# C05C10.2 (Uncharacterized protein) in Caenorhabditis elegans

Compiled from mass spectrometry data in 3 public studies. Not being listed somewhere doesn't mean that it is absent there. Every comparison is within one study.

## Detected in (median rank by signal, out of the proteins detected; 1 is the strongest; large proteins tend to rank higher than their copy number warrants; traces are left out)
- young adult: no. 2600 of 5400 (1 study)
- dauer larva: no. 2000 of 3100 (1 study)
- larva: no. 2200 of 3300 (1 study)
- whole animal: no. 4200 of 6000 (1 study)